Title: Serum lipid changes with deoxycholic acid in chow-fed mice

Male C57BL/6 mice on standard chow drank water with or without deoxycholic acid for 9 months. Deoxycholic acid is a secondary bile acid made by gut bacteria, and it takes part in fat absorption and in the regulation of liver lipid metabolism. Serum lipids were measured by untargeted reversed-phase LC-MS in positive ion mode.

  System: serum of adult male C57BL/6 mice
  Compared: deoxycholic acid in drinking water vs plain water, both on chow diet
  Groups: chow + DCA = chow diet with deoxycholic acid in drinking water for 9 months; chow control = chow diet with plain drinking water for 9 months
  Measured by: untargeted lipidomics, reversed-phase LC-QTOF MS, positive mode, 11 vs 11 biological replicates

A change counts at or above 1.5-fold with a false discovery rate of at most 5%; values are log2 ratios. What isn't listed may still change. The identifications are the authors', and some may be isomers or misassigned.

Of 158 compounds compared, 20 were higher and 17 lower in “chow + DCA” than in “chow control”.

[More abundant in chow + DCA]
  LPC 15:0: +1.5, 11/11 agree
  PC 33:2: +1.4, 11/11 agree
  PC 15:0_18:1: +1.3, 11/11 agree
  PC 16:0_16:1: +1.1, 11/11 agree
  Cer 18:1;O2/24:0: +1.0, 11/11 agree
  PC 35:4: +0.9, 10/11 agree
  PC 16:1_16:1: +0.9, 10/11 agree
  PC 15:0_22:6: +0.9, 9/11 agree
  LPC 17:1: +0.8, 11/11 agree
  PC 18:3_22:6: +0.8, 11/11 agree
  PC 41:7: +0.8, 11/11 agree
  PC 38:8: +0.8, 10/11 agree
  PC 30:0: +0.8, 11/11 agree
  PC 31:0: +0.7, 11/11 agree
  LPC 16:1: +0.7, 11/11 agree
  PE 18:1_22:6: +0.7, 9/11 agree
  PC 17:0_18:2: +0.6, 9/11 agree
  PC 16:1_18:2: +0.6, 10/11 agree
  SM 17:2;O2/32:5: +0.6, 11/11 agree
  PC 16:0_18:3: +0.6, 11/11 agree

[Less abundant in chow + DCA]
  TG 16:0_22:6_22:6: -2.7, 11/11 agree
  PC O-36:5: -2.6, 3/3 agree
  TG 16:1_16:1_22:6: -1.9, 11/11 agree
  TG 18:1_22:6_22:6: -1.7, 10/11 agree
  TG 18:1_20:5_22:6: -1.6, 11/11 agree
  TG 18:2_22:6_22:6: -1.5, 10/11 agree
  TG 18:1_20:4_22:6: -1.5, 11/11 agree
  TG 16:1_18:2_22:6: -1.4, 11/11 agree
  PC 18:0_20:4: -1.3, 9/9 agree
  TG 18:1_22:5_22:6: -1.3, 10/11 agree
  TG 16:1_18:2_18:3: -1.2, 11/11 agree
  LPE 20:4: -1.1, 11/11 agree
  TG 16:1_16:1_18:3: -1.1, 10/11 agree
  TG 16:1_16:1_18:2: -1.0, 8/11 agree
  TG 18:2_18:2_22:6: -0.8, 10/11 agree
  TG 16:0_18:2_22:6: -0.7, 10/10 agree
  PC 18:0_22:6: -0.6, 9/11 agree

The decreases are mostly triacylglycerols carrying 22:6, along with the ether lipid PC O-36:5. The increases include odd-chain and palmitoleate-containing choline phospholipids such as LPC 15:0, PC 15:0_18:1 and PC 16:1_16:1. The strength of the shift varied between treated mice, and the study reports that the drop in ether-PC was not seen when deoxycholic acid was combined with a high-fat diet.